## Felis catus HDGF, Heparin binding growth factor

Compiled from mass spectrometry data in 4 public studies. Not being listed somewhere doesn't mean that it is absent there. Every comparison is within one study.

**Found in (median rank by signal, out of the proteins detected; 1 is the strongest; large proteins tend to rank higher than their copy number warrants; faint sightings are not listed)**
oocytes [#630 of 3200 (1 study)]
renal medulla [#610 of 2400 (1 study)]
connective tissue [#580 of 1800 (1 study)]
renal cortex [#740 of 2600 (1 study)]
skeletal muscle [#950 of 2100 (1 study)]
brain [#930 of 1300 (1 study)]